== Nkiras1 (NFKB inhibitor interacting Ras-like 1) in Rattus norvegicus [B5DFJ1] ==

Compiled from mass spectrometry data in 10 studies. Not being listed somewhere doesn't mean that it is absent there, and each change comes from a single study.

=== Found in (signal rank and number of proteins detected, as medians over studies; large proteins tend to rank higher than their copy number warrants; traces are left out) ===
• frontal cortex: rank 2100 of 6700 (1 study)
• cerebral cortex: rank 1900 of 3900 (1 study)
• spinal cord: rank 2500 of 6900 (2 studies, 2400 to 2700)
• hippocampus: rank 2800 of 6800 (4 studies, 2100 to 3400)
• medial prefrontal cortex: rank 2600 of 4500 (1 study)
• cerebellum molecular layer: rank 3000 of 5100 (1 study)

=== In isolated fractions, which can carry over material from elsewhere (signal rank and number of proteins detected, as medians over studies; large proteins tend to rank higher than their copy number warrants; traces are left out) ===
• frontal cortex, synaptosomes: rank 1900 of 6700 (1 study)